== Protein changes 72 hours after dexamethasone induction of Multicilin in Xenopus laevis A6-MCI kidney cells [1-326 of 978] ==

Dexamethasone activates an inducible Multicilin in A6-MCI frog kidney epithelial cells, converting most of them into multiciliated cells with many motile cilia. Cells treated for 72 hours are compared with uninduced cells in the same low-serum medium. Dexamethasone is also a glucocorticoid, which can add hormone effects of its own.

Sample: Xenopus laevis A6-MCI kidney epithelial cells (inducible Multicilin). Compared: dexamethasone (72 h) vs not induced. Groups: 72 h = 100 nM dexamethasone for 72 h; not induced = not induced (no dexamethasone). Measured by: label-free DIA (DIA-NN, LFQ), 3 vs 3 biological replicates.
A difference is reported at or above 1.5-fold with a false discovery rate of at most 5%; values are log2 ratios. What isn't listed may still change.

Of 5934 proteins compared, 627 were higher and 351 lower in “72 h” than in “not induced”.

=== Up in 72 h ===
Gene,Name,Log2 ratio,Consistent replicates
odad4,Outer dynein arm-docking complex subunit 4,+6.0,3/3
LOC108715441,Transmembrane protein 231,+4.5,3/3
ttc26.L,Intraflagellar transport protein 56,+4.2,3/3
ulk4.L,Serine/threonine-protein kinase ULK4 isoform X1,+4.0,3/3
rsph9.L,Radial spoke head protein 9 homolog,+3.9,3/3
dnai1.L,"Dynein, axonemal, intermediate chain 1 L homeolog isoform X1",+3.9,3/3
dync2h1.L,Cytoplasmic dynein 2 heavy chain 1 isoform X1,+3.8,3/3
cfap20,Cilia- and flagella-associated protein 20,+3.8,3/3
ift74.S,Intraflagellar transport protein 74 homolog,+3.6,3/3
ccdc61.L,Centrosomal protein CCDC61,+3.5,3/3
ifit1b.L,Interferon induced protein with tetratricopeptide repeats 1B L homeolog isoform X1,+3.4,3/3
tdh.S,"L-threonine 3-dehydrogenase, mitochondrial isoform X1",+3.4,3/3
ift46.S,Intraflagellar transport protein 46 homolog,+3.4,3/3
ift88.S,Intraflagellar transport protein 88 homolog,+3.4,3/3
hspb11.L,Heat shock protein family B (Small) member 11 L homeolog,+3.3,3/3
LOC108706710,Ankyrin-2 isoform X1,+3.2,3/3
dync2i2.L,Dynein 2 intermediate chain 2 L homeolog,+3.2,3/3
ift122.L,Intraflagellar transport protein 122 homolog,+3.1,3/3
ift27.L,Intraflagellar transport 27 L homeolog isoform X1,+3.1,3/3
cep131.L,Centrosomal protein of 131 kDa isoform X1,+3.1,3/3
ift172.L,Intraflagellar transport protein 172 homolog,+3.1,3/3
ift80.L,Intraflagellar transport protein 80 homolog,+3.0,3/3
LOC108697068,Phospholipase A2 inhibitor subunit gamma B,+2.9,3/3
wdr19.L,WD repeat-containing protein 19,+2.9,3/3
nme7.L,Nucleoside diphosphate kinase 7,+2.9,3/3
tubb4b.S,Tubulin beta chain,+2.9,3/3
wdr35.S,WD repeat-containing protein 35,+2.9,3/3
unc119b-b,Protein unc-119 homolog B-B,+2.8,3/3
ift81.L,Intraflagellar transport protein 81 homolog isoform X1,+2.8,3/3
ift140.L,Intraflagellar transport protein 140 homolog,+2.8,3/3
ift70a,Intraflagellar transport protein 70A,+2.7,3/3
capsl.L,Calcyphosin-like protein isoform X1,+2.7,3/3
cfap410.S,Cilia and flagella associated protein 410 S homeolog,+2.7,3/3
ptpn6.L,Tyrosine-protein phosphatase non-receptor type,+2.7,3/3
rpgr.S,X-linked retinitis pigmentosa GTPase regulator,+2.6,3/3
dynlt1.L,Dynein light chain Tctex-type 1 L homeolog,+2.5,3/3
caps2.L,Calcyphosin-2,+2.4,3/3
dnaaf2,Protein kintoun,+2.4,3/3
ift22.S,Intraflagellar transport 22 S homeolog isoform X1,+2.4,3/3
anxa1.2.L,Annexin,+2.4,3/3
acyp1,Acylphosphatase-1,+2.3,3/3
zc2hc1a.L,Zinc finger C2HC domain-containing protein 1A-like,+2.3,3/3
gk.S,glycerol kinase,+2.3,3/3
LOC108711793,Phospholipid scramblase,+2.3,3/3
macroh2a1.L,Core histone macro-H2A,+2.2,3/3
faim.L,Fas apoptotic inhibitory molecule L homeolog isoform X1,+2.2,3/3
cep43.L,Centrosomal protein 43 L homeolog isoform X1,+2.1,3/3
dnaaf5,Dynein axonemal assembly factor 5,+2.1,3/3
dpcd,Protein DPCD,+2.1,3/3
arl3,ADP-ribosylation factor-like protein 3,+2.0,3/3
dnaaf5.S,"Dynein assembly factor 5, axonemal-like",+2.0,3/3
igfbp1.S,Insulin-like growth factor-binding protein 1,+2.0,3/3
leng9.L,Leukocyte receptor cluster (LRC) member 9 L homeolog isoform X1,+2.0,3/3
hexdl.L,beta-N-acetylhexosaminidase,+2.0,3/3
lztfl1.L,Leucine zipper transcription factor-like protein 1,+2.0,3/3
LOC108705079,Glutathione hydrolase 6,+2.0,3/3
slc7a3.L,Solute carrier family 7 member 3 L homeolog isoform X1,+2.0,3/3
prodh.L,Proline dehydrogenase,+1.9,3/3
dcdc2.L,Doublecortin domain containing 2 L homeolog,+1.9,3/3
slc25a18.S,Mitochondrial glutamate carrier 1,+1.9,3/3
oscp1.L,MGC85074 protein,+1.8,3/3
LOC108705278,Cardiotrophin-1,+1.8,3/3
anxa13.L,Annexin,+1.8,3/3
LOC108702042,Tyrosine-protein kinase,+1.8,3/3
spag1.S,Sperm-associated antigen 1 isoform X1,+1.8,3/3
sult6b1.1.S,Sulfotransferase,+1.8,3/3
LOC108711741,Histidine N-acetyltransferase,+1.8,3/3
LOC108716574,Kinesin-like protein KIF16B isoform X1,+1.8,3/3
ckb.L,creatine kinase,+1.7,3/3
katnb1.S,Katanin p80 WD40 repeat-containing subunit B1,+1.7,3/3
dnaaf10,Dynein axonemal assembly factor 10,+1.7,3/3
rab24.L,MGC85288 protein,+1.7,3/3
arl3.L,ADP-ribosylation factor-like protein 3,+1.7,3/3
kifap3.L,Kinesin-associated protein 3 L homeolog,+1.7,3/3
lgals4.1.L,Galectin,+1.6,3/3
rfk.L,riboflavin kinase,+1.6,3/3
slc1a5.S,Amino acid transporter,+1.6,3/3
hsp90aa1.1.L,Heat shock protein HSP 90-alpha isoform X1,+1.6,3/3
bdh1a.S,"D-beta-hydroxybutyrate dehydrogenase, mitochondrial isoform X1",+1.6,3/3
scaper.S,S phase cyclin A-associated protein in the endoplasmic reticulum isoform X1,+1.6,3/3
wdr54.L,WD repeat domain 54 L homeolog,+1.6,3/3
h4c4.L,Histone H4,+1.6,3/3
kif2a.S,Kinesin-like protein,+1.6,3/3
h2az2,Histone H2A.V,+1.6,3/3
tbx2-a,T-box transcription factor TBX2-A,+1.6,3/3
wars1.S,"Tryptophan--tRNA ligase, cytoplasmic",+1.6,3/3
kif3a.S,Kinesin-like protein,+1.6,3/3
tubb4,Tubulin beta-4 chain,+1.5,3/3
camk2d,Calcium/calmodulin-dependent protein kinase type II delta chain,+1.5,3/3
arl6.S,ADP-ribosylation factor-like protein 6,+1.5,3/3
ankrd35.L,Ankyrin repeat domain-containing protein 35 isoform X1,+1.5,3/3
eps8l2.L,Epidermal growth factor receptor kinase substrate 8-like protein 2,+1.5,3/3
LOC108703041,GDP-fucose protein O-fucosyltransferase 2,+1.5,3/3
rab34.L,Ras-related protein Rab-34 isoform X1,+1.5,3/3
ttc21b.L,Tetratricopeptide repeat protein 21B,+1.5,3/3
LOC108699933,Cilia- and flagella-associated protein 77,+1.5,3/3
rabepk,Rab9 effector protein with kelch motifs,+1.5,3/3
lipg.S,Endothelial lipase,+1.5,3/3
ak1.L,Adenylate kinase isoenzyme 1,+1.5,3/3

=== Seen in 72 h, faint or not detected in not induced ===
Gene,Protein,Replicates detected
spata18a.L,Mitochondria-eating protein,3/3
rsph6a.L,Radial spoke head protein 6 homolog A,3/3
ak7.S,Adenylate kinase 7 S homeolog isoform X1,3/3
dnali1,Axonemal dynein light intermediate polypeptide 1,3/3
spata18a.S,Mitochondria-eating protein,3/3
dnah9.S,"Dynein heavy chain 9, axonemal isoform X1",3/3
tsga10.L,Testis-specific gene 10 protein isoform X1,3/3
ak1.S,Adenylate kinase isoenzyme 1,3/3
spata18,Mitochondria-eating protein,3/3
spag6.L,MGC130870 protein,3/3
nme9,Thioredoxin domain-containing protein 6,3/3
LOC108715377,Dynein axonemal assembly factor 1,3/3
LOC108719383,Fibrocystin-L,3/3
dnaaf8,Dynein axonemal assembly factor 8,3/3
tekt4,Tektin-4,3/3
tppp3.S,Tubulin polymerization-promoting protein family member 3-like,3/3
dnajb13.S,DnaJ heat shock protein family (Hsp40) member B13 S homeolog,3/3
spaca9.L,Sperm acrosome associated 9 L homeolog isoform X1,3/3
LOC108717099,Rootletin,3/3
efhc2.L,EF-hand domain-containing family member C2 isoform X1,3/3
LOC108701857,Sperm-associated antigen 16 protein isoform X1,3/3
dynlt2b.L,Dynein light chain Tctex-type protein 2B,3/3
enkd1.L,Enkurin domain-containing protein 1 isoform X1,3/3
dnai2,Dynein axonemal intermediate chain 2,3/3
trim29.L,MGC53484 protein,3/3
cep76,Centrosomal protein of 76 kDa,3/3
mdm1.L,Nuclear protein MDM1,3/3
spa17.L,Sperm autoantigenic protein 17 L homeolog isoform X1,3/3
cetn4.L,Centrin 4 L homeolog,3/3
cfap100.L,Cilia- and flagella-associated protein 100,3/3
cimap1a,Ciliary microtubule associated protein 1A,3/3
ca2.L,Carbonic anhydrase,3/3
tctn1.L,Tectonic-1,3/3
dnah7.L,"Dynein heavy chain 7, axonemal isoform X2",3/3
LOC108718513,"Dynein heavy chain 5, axonemal isoform X1",3/3
spef1,Sperm flagellar protein 1,3/3
ppil6.S,LOC495937 protein,3/3
ankrd42.L,Ankyrin repeat domain 42 L homeolog isoform X1,3/3
dnaaf6.L,"Dynein assembly factor 6, axonemal",3/3
b9d2,B9 domain-containing protein 2,3/3
lrrc23.S,Leucine-rich repeat-containing protein 23 isoform X1,3/3
dnah11.L,"Dynein heavy chain 11, axonemal",3/3
cd44.S,CD44 antigen,3/3
efhc1.L,EF-hand domain (C-terminal) containing 1 L homeolog,3/3
cfap52.S,Cilia and flagella associated protein 52 S homeolog,3/3
LOC108696555,Uncharacterized protein LOC108696555 isoform X1,3/3
dync2i1.L,Cytoplasmic dynein 2 intermediate chain 1 isoform X1,3/3
ccdc65.S,Dynein regulatory complex protein 1,3/3
ccdc13.L,Coiled-coil domain-containing protein 13 isoform X1,3/3
efcab5.S,EF-hand calcium-binding domain-containing protein 5 isoform X1,3/3
rad50.S,DNA repair protein RAD50.S,3/3
fbxo16.L,F-box only protein 16 isoform X1,3/3
lrrc74b.L,Leucine-rich repeat-containing protein 74B isoform X1,3/3
cep78.L,Centrosomal protein of 78 kDa,3/3
efhc2.S,EF-hand domain-containing family member C2,3/3
mapk15,Mitogen-activated protein kinase 15,3/3
ropn1l,Ropporin-1-like protein,3/3
nphp1.L,MGC81377 protein,3/3
stkld1.L,Serine/threonine kinase-like domain containing 1 L homeolog isoform X1,3/3
LOC108700795,Leucine-rich repeat-containing protein 46 isoform X1,3/3
traf3ip1.L,TRAF3-interacting protein 1,3/3
rsph1.L,LOC496054 protein,3/3
lrguk.L,Leucine-rich repeat and guanylate kinase domain-containing protein,3/3
enkur.L,"Enkurin, TRPC channel interacting protein L homeolog",3/3
cimip2b,Ciliary microtubule inner protein 2B,3/3
dnaaf9.S,Uncharacterized protein C20orf194,3/3
rp1.L,MGC83581 protein,3/3
LOC108718789,Kinesin-like protein KIF27,3/3
cfap298-a,Cilia- and flagella-associated protein 298-A,3/3
c7orf57.L,Uncharacterized protein C7orf57,3/3
mdh1b.L,Malate dehydrogenase 1B,3/3
dnah3.S,"Dynein heavy chain 3, axonemal",3/3
ano1.S,Anoctamin,3/3
iqce.L,IQ domain-containing protein E,3/3
spef2.L,LOC496211 protein,3/3
LOC108714094,Meckelin,3/3
ccdc15.S,Coiled-coil domain containing 15 S homeolog,3/3
hydin.S,Hydrocephalus-inducing protein homolog,3/3
tekt1.L,Tektin,3/3
ly6e.L,Lymphocyte antigen 6E,3/3
LOC108696760,Uncharacterized protein LOC108696760,3/3
ccdc63.L,Coiled-coil domain containing 63 L homeolog isoform X1,3/3
ttll5.L,Tubulin polyglutamylase TTLL5,3/3
LOC108711037,Cilia- and flagella-associated protein 54 isoform X1,3/3
kcnrg.L,Potassium channel regulatory protein,3/3
cby1.S,chibby homolog 1 S homeolog isoform X1,3/3
cabcoco1.L,Ciliary-associated calcium-binding coiled-coil protein 1,3/3
LOC108698814,Coiled-coil domain-containing protein 170,3/3
iqca1.L,Dynein regulatory complex protein 11,3/3
pde9a.S,MGC116558 protein,3/3
cibar2b.S,CBY1-interacting BAR domain-containing protein 2,3/3
ttc23l.L,Tetratricopeptide repeat protein 23-like isoform X1,3/3
fank1.L,Fibronectin type 3 and ankyrin repeat domains protein 1,3/3
LOC108716080,Echinoderm microtubule-associated protein-like 6 isoform X1,3/3
spata6l.L,Uncharacterized protein LOC734815 isoform X1,3/3
bbs7.L,Bardet-Biedl syndrome 7 protein homolog,3/3
katnip.L,Protein KATNIP homolog isoform X1,3/3
ttc12.L,Tetratricopeptide repeat protein 12 isoform X1,3/3
LOC108717174,Trichohyalin isoform X1,3/3
LOC108716836,Adenylate kinase 9-like isoform X1,3/3

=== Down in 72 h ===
Gene name,Protein name,Log2 ratio,Consistent replicates
nes.S,Tanabin isoform X1,-3.4,2/2
nes.L,Tanabin-like,-2.7,3/3
lmcd1.L,LIM and cysteine-rich domains protein 1,-2.3,3/3
dcx.L,Neuronal migration protein doublecortin isoform X1,-2.3,3/3
LOC108705812,Serine protease,-2.1,3/3
LOC108703278,Uncharacterized protein LOC108703278,-2.0,3/3
LOC108711345,Proprotein convertase subtilisin/kexin type 5 isoform X1,-1.9,3/3
tspan36.S,Tetraspanin,-1.9,3/3
XB22169600.L,Uncharacterized protein XB22169600.L,-1.8,3/3
lgmn.S,Legumain,-1.8,3/3
inf2,Inverted formin-2,-1.8,3/3
LOC108695500,Uncharacterized protein LOC108695500,-1.7,3/3
LOC108701610,C-Jun-amino-terminal kinase-interacting protein 3 isoform X1,-1.7,3/3
pola2.L,DNA polymerase alpha subunit B,-1.6,3/3
palm2akap2.S,Palm2-akap2 fusion S homeolog isoform X1,-1.6,3/3
pdgfrb.S,receptor protein-tyrosine kinase,-1.6,2/2
XB5953480.S,Uncharacterized protein LOC108707333,-1.5,3/3
add1.L,Alpha-adducin isoform X1,-1.5,3/3
alcam.L,Activated leukocyte cell adhesion molecule L homeolog isoform X1,-1.5,3/3
lmcd1.S,LIM and cysteine-rich domains protein 1,-1.5,3/3
ssh1.L,protein-serine/threonine phosphatase,-1.5,2/2
abcb1.L,ATP binding cassette subfamily B member 1 L homeolog,-1.4,3/3
frmd8,FERM domain-containing protein 8,-1.4,3/3
ccnd2,G1/S-specific cyclin-D2,-1.4,2/2
LOC108718623,Epiplakin-like,-1.4,3/3
LOC108712726,Trans-Golgi network integral membrane protein 2 isoform X1,-1.3,3/3
XB5768883.L,MGC86492 protein isoform X1,-1.3,2/2
LOC431899,Girdin isoform X1,-1.3,3/3
osgin2.S,Oxidative stress-induced growth inhibitor 2,-1.3,3/3
rnaseh2a.L,Ribonuclease,-1.3,3/3
fen1-a,Flap endonuclease 1-A,-1.3,3/3
kpna2.S,Importin subunit alpha,-1.3,3/3
trip13.L,Pachytene checkpoint protein 2 homolog,-1.3,2/2
LOC108701082,Interleukin-17D,-1.3,3/3
tuba4b.L,Tubulin alpha chain,-1.2,3/3
gtf2h1.L,General transcription factor IIH subunit 1 L homeolog isoform X1,-1.2,3/3
svil.L,Supervillin isoform X1,-1.2,3/3
ahr.L,Aryl hydrocarbon receptor,-1.2,3/3
col17a1.L,Collagen alpha-1(XVII) chain isoform X1,-1.2,3/3
f3.S,Tissue factor,-1.2,3/3
LOC108718219,C-C motif chemokine 20,-1.2,2/2
mcm7-b,DNA replication licensing factor mcm7-B,-1.2,3/3
cd38.L,ADP-ribosyl cyclase/cyclic ADP-ribose hydrolase,-1.2,3/3
zmcm3,Zygotic DNA replication licensing factor mcm3,-1.2,3/3
MGC68456,MGC68456 protein,-1.2,3/3
igfbp5,Insulin-like growth factor-binding protein 5,-1.2,3/3
rnaseh2b,Ribonuclease H2 subunit B,-1.2,3/3
alcam.S,Activated leukocyte cell adhesion molecule S homeolog precursor,-1.2,3/3
myorg.S,Myogenesis-regulating glycosidase,-1.2,3/3
rbpms.L,RNA binding protein with multiple splicing L homeolog isoform X1,-1.2,3/3
marcksl1.L,LOC100137655 protein,-1.1,3/3
mcm5-a,DNA replication licensing factor mcm5-A,-1.1,3/3
LOC108709197,Filamin A-interacting protein 1-like isoform X1,-1.1,2/2
itga2b.2.L,"Integrin, alpha 2b (Platelet glycoprotein IIb of IIb/IIIa complex, antigen CD41), gene 2 L homeolog precursor",-1.1,3/3
add1.S,Adducin 1 S homeolog isoform X1,-1.1,2/2
aif1l.L,Allograft inflammatory factor 1-like L homeolog,-1.1,3/3
clic3.S,Chloride intracellular channel protein 3 isoform X1,-1.1,3/3
ggt1.L,Glutathione hydrolase,-1.1,3/3
LOC108706811,Signal-transducing adaptor protein 2,-1.1,3/3
btn2a1.S,Butyrophilin subfamily 2 member A1 S homeolog precursor,-1.1,3/3
snx8.L,Sorting nexin-8,-1.1,3/3
mcm5-b,DNA replication licensing factor mcm5-B,-1.1,3/3
plekha4.L,Pleckstrin homology domain-containing family A member 7 isoform X1,-1.1,3/3
myo9b.S,Unconventional myosin-IXb isoform X1,-1.1,3/3
ocln.L,Occludin,-1.1,3/3
a2m.S,Alpha-2-macroglobulin S homeolog precursor,-1.1,3/3
vim1,Vimentin-1/2,-1.1,3/3
mcm2.S,DNA replication licensing factor MCM2,-1.1,3/3
LOC108703926,Sulfotransferase,-1.1,3/3
tmc6.L,Transmembrane channel-like protein,-1.1,3/3
lama5.L,Laminin subunit alpha-5 isoform X1,-1.1,3/3
bcam.L,Basal cell adhesion molecule (Lutheran blood group) L homeolog precursor,-1.1,3/3
plxnb2.L,Plexin-B2,-1.1,3/3
sh2b2.L,SH2B adapter protein 2 isoform X1,-1.0,3/3
pcdh1.S,Protocadherin-1 isoform X1,-1.0,3/3
LOC108719676,Adseverin,-1.0,3/3
lrp1.L,low-density lipoprotein receptor-related protein 1-like,-1.0,3/3
smc6,Structural maintenance of chromosomes protein 6,-1.0,3/3
brox.S,BRO1 domain-containing protein BROX,-1.0,3/3
LOC108717011,TRAF2 and NCK-interacting protein kinase isoform X1,-1.0,3/3
syne3.L,Nesprin-3 isoform X1,-1.0,3/3
LOC414539,Kunitz-type serine protease inhibitor,-1.0,3/3
MGC82347,Cathepsin D,-1.0,3/3
septin6.S,Septin,-1.0,3/3
rrbp1.S,Ribosome binding protein 1 S homeolog isoform X1,-1.0,3/3
LOC108710822,Synaptopodin isoform X1,-1.0,3/3
cib1.S,LOC495358 protein,-1.0,2/2
eif2ak3.S,Eukaryotic translation initiation factor 2-alpha kinase 3 isoform X1,-1.0,3/3
gbp1.L,Gbp2 protein,-1.0,2/2
syn1.L,Synapsin-1 isoform X1,-1.0,3/3
ctss.S,Cathepsin S,-1.0,3/3
smc4,Structural maintenance of chromosomes protein 4,-1.0,3/3
LOC108719503,Uncharacterized protein LOC108719503,-1.0,3/3
spag9.L,C-Jun-amino-terminal kinase-interacting protein 4 isoform X1,-1.0,3/3
nav1.L,Neuron navigator 1 isoform X1,-1.0,3/3
casp10.L,Caspase 10 L homeolog,-1.0,3/3
tuba5.L,Tubulin alpha chain,-1.0,3/3
slc44a2.S,Choline transporter-like protein,-1.0,3/3
LOC108706611,Microtubule-associated tumor suppressor 1 homolog,-1.0,3/3

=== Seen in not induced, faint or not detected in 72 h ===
Symbol,Name,Replicates detected
hspa13.L,Heat shock 70 kDa protein 13,3/3
tpbg.S,Trophoblast glycoprotein,3/3
rrm2b.S,MGC52676 protein,3/3
clic5.S,Chloride intracellular channel protein,3/3
LOC108713887,Kinase,3/3
rrm2.2.L,Ribonucleotide reductase M2 polypeptide,3/3
LOC108696896,Uncharacterized protein LOC108696896 isoform X1,3/3
ftmt.S,Ferritin,3/3
tfeb.S,Transcription factor EB isoform X1,3/3
LOC108698286,NADPH oxidase 1-like,3/3
plcxd1.L,PI-PLC X domain-containing protein 1 isoform X1,3/3
cep55.L,Centrosomal protein of 55 kDa isoform X1,3/3
anxa6.S,Annexin,3/3
adam28.1.S,Zinc metalloproteinase-disintegrin-like crotastatin,3/3
ercc6l.L,DNA excision repair protein ERCC-6-like,3/3
kif4,Chromosome-associated kinesin KIF4,3/3
LOC108712637,Synaptopodin,3/3
frem1.L,FRAS1-related extracellular matrix protein 1 isoform X1,3/3
zgpat,Zinc finger CCCH-type with G patch domain-containing protein,3/3
ncor1.L,Nuclear receptor corepressor 1-like isoform X1,3/3
gan.L,Gigaxonin,3/3
scube1.S,"Signal peptide, CUB and EGF-like domain-containing protein 1 isoform X1",3/3
arhgap35.S,Rho GTPase-activating protein 35-like isoform X1,3/3
calhm2.L,calcium homeostasis modulator protein 2 isoform X1,3/3
LOC108709183,Cytospin-B-like isoform X1,3/3
LOC108705403,Anthrax toxin receptor,3/3
ncapd3.L,Condensin-2 complex subunit D3-L,3/3
fth1-b,Ferritin heavy chain B,3/3

Motile cilium components dominate the increases, including intraflagellar transport subunits, the axonemal heavy chain DNAH9, radial spoke proteins and the ciliary transition-zone protein meckelin. Ribonucleotide reductase subunits and MCM4 are down or not detected in induced cells, consistent with centrioles being amplified without DNA replication. Nestin (tanabin) drops most strongly among the measured decreases, followed by LMCD1 and doublecortin.